PF3D7_1120900, Heat shock factor-binding protein 1 in Plasmodium falciparum

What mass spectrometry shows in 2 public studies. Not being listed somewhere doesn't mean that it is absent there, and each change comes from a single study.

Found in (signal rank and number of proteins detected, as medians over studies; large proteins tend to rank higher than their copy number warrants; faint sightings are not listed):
* stage V gametocytes: #1100 of 2300 (1 study)
* cultured cells: #2600 of 4200 (1 study)

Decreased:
* DPL deletion vs wild type, day 6, in Plasmodium falciparum IGP2 gametocytes in cultured human red blood cells: 1.7× (n=4)
* DPL deletion vs wild type, day 9, in Plasmodium falciparum IGP2 gametocytes in cultured human red blood cells: 3.2× (n=4)
* DPL deletion vs wild type, day 12, in Plasmodium falciparum IGP2 gametocytes in cultured human red blood cells: 3.5× (n=4)